== Momilactone A synthase (Os04g0179200) in Oryza sativa ==

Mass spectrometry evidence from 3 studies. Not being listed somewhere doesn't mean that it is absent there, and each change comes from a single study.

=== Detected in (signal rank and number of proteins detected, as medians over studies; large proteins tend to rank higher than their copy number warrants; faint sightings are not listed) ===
  leaf (Oryza sativa with Magnaporthe oryzae); rank 1000 of 2300 (1 study)
  leaf; rank 2800 of 7500 (3 studies, 1700 to 4400)

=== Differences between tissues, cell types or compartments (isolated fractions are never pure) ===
  Oryza sativa | seed vs leaf | 2.6× lower (n=3)